**PSMD7, 26S proteasome non-ATPase regulatory subunit 7 in Macaca mulatta [F6TS39]**

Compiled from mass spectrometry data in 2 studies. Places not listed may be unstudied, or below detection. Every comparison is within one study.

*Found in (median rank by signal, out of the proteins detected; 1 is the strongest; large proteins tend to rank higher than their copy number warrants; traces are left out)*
pituitary gland	rank 1400 of 7200 (1 study)
thymus	rank 1400 of 6800 (1 study)
liver	rank 1200 of 4900 (1 study)
adrenal gland	rank 1600 of 7100 (1 study)
thyroid gland	rank 1400 of 5000 (1 study)
duodenum	rank 1600 of 5900 (1 study)
cecum	rank 1700 of 6500 (1 study)
superior temporal gyrus	rank 1700 of 6000 (1 study)
supramarginal gyrus	rank 1800 of 6200 (1 study)
skin of back	rank 1700 of 5300 (1 study)
kidney	rank 1900 of 5900 (1 study)
hippocampus	rank 1900 of 5800 (1 study)
spleen	rank 2000 of 6400 (1 study)
pancreas	rank 1800 of 5300 (1 study)
seminal plasma	rank 1000 of 1600 (1 study)
carotid artery	rank 1700 of 4500 (1 study)
frontal pole	rank 2000 of 6000 (1 study)
hypothalamus	rank 2000 of 6100 (1 study)
skeletal muscle	rank 1200 of 2000 (1 study)
heart	rank 1600 of 3300 (1 study)
stomach	rank 2300 of 6600 (1 study)
lung	rank 2200 of 6200 (1 study)
uterus	rank 2000 of 4800 (1 study)
aortic arch	rank 2200 of 4800 (1 study)
ovary	rank 2200 of 4400 (1 study)
facial skin	rank 2000 of 3400 (1 study)
femoral artery	rank 2200 of 3500 (1 study)
ileocecum	rank 2800 of 5300 (1 study)
fallopian tube	rank 3900 of 6400 (1 study)